== Fndc11 Fibronectin type III domain-containing protein 11 in Mus musculus ==

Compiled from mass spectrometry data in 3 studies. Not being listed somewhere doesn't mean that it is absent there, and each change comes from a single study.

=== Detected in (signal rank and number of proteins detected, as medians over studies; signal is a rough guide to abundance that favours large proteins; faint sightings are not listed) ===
  round spermatids: rank 3900 of 6100 (2 studies, 3500 to 4300)

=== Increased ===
  sorted male germ cells from mouse testis; round spermatids vs late diplotene spermatocytes: 30x (n=3)

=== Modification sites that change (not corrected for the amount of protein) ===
  S228 phosphorylation (Q80WB0): mouse Ba/F3 pro-B cells expressing JAK2; JAK2 V617F vs wild-type JAK2, both untreated: quantified only in WT untreated (n=4)